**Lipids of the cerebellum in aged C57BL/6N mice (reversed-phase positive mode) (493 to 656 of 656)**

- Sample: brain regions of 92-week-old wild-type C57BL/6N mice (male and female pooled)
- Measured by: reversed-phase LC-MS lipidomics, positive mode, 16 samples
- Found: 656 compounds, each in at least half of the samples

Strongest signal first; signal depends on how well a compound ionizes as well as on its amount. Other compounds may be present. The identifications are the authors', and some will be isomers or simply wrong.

- Cer 18:1;O2/21:0
- PC 29:0
- PC 16:0_9:0;CHO
- TG 14:0_16:0_18:2
- TG 44:0
- PS 38:6
- PG 38:5
- BMP 20:4_20:4
- PC 17:1_18:2
- CE 20:4
- PE 46:10
- PC O-38:0
- Cer 18:2;O2/21:0
- PC 17:0
- LPE 17:0
- TG 58:1
- PS 24:0_18:1
- LPE 18:2
- HexCer 41:2;O2
- LPC 20:3/0:0
- LPC 22:4
- CAR 12:0
- PC 41:0
- TG 16:0_17:0_18:0
- PC 52:4
- CAR 18:2
- LPE 20:2
- CAR 17:0
- TG 16:0_18:1_22:5
- PC O-42:2 or PC P-42:1
- PE 41:7
- SHexCer 18:1;O2/22:1;O
- LPC 26:0
- PC 45:5
- PC O-36:6 or PC P-36:5
- TG 18:1_20:4_22:6
- TG 49:1
- Sphinganine 20:0
- TG 16:0_18:2_18:2
- TG 16:0_16:0_20:4
- TG 14:0_15:0_16:0
- TG 18:1_18:2_18:2
- LPC O-16:1
- LPC O-18:2
- PC 44:6
- TG 18:1_18:1_22:0
- TG 16:0_18:2_22:6
- Cer 18:2;O2/24:0
- PI 38:1
- TG 18:0_20:4_20:4
- PC 37:7
- PS 39:6
- LPC 26:1
- TG 16:0_18:2_20:5
- LPC O-18:1
- TG 18:1_22:6_22:6
- TG 16:0_18:1_22:4
- LPE 20:3
- PC O-40:5 or PC P-40:4
- PC 44:9
- CAR 14:1
- PI 38:3
- PI 40:8
- PC 54:7
- PC O-40:4 or PC P-40:3
- LPC 24:6
- Cer 18:0;O2/24:1
- TG 18:1_18:1_22:4
- TG 15:0_16:0_18:2
- TG 18:0_18:1_20:3
- CL 34:1_36:2
- PC 60:12
- LPC 14:0
- PE O-36:0
- PC 44:8
- TG 53:1
- HexCer d44:2
- Cer 18:0;O2/22:0
- LPC 20:2
- PC 52:5
- TG 46:2
- TG 16:0_17:0_18:1
- PC 56:4
- PC 22:0_20:3
- PE O-32:0
- SHexCer 18:1;O2/16:0
- LPE 24:6
- PC 46:7
- CL 32:0_36:2
- LPE 24:4
- PC O-29:6 or PC P-29:5
- PC 56:10
- PC 43:0
- TG 14:0_16:1_20:4
- TG 18:1_18:1_24:0
- PC 58:10
- TG 42:0
- TG 18:1_18:2_22:6
- TG 56:4
- PC 56:7
- PS 44:9
- DG 18:2_18:2
- Cer 18:1;O2/24:3
- TG 44:1
- Cer 20:1;O2/24:1
- PC 46:1
- TG 47:0
- PC 46:2
- PC O-44:5 or PC P-44:4
- PE P-18:0_22:0 or PE O-18:1_22:0
- PE 23:1
- PC P-36:5 or PC O-36:6
- LPC O-18:0
- TG 18:1_18:2_18:3
- CE 18:4
- PC 44:0
- SM 40:4;O3
- PE O-38:0
- TG 40:0
- CAR 22:4
- LPE 22:2
- PC 35:5
- LPE 26:6
- Sphinganine 24:0
- PC 54:5
- PC O-31:6 or PC P-31:5
- CAR 15:2
- TG 18:1_18:2_22:0
- TG 58:4
- TG 48:3
- LPE 24:5
- PC 43:6
- PC O-35:7 or PC P-35:6
- PC 40:8
- PC 45:7
- LPE 22:3
- HexCer 18:0;O2/26:1
- Cer 18:0;O2/24:0
- TG 16:0_18:2_20:4
- PC 46:4
- PC 58:11
- CAR 10:0
- TG 18:0_18:1_20:1
- PC O-25:6 or PC P-25:5
- TG 17:0_18:1_18:1
- TG 15:0_16:1_18:2
- PC 48:1
- Cer 18:1;O2/26:0
- PC 40:4
- Cer 18:0;O2/23:0
- TG 52:5
- Sphinganine 25:0
- CE 18:1
- TG 42:1
- TG 16:0_18:2_18:3
- TG 51:3
- TG 50:3
- TG 44:2
- LPE 21:0
- TG 36:0
- CE 20:5
- TG 40:1
- PS 42:5
- CE 18:2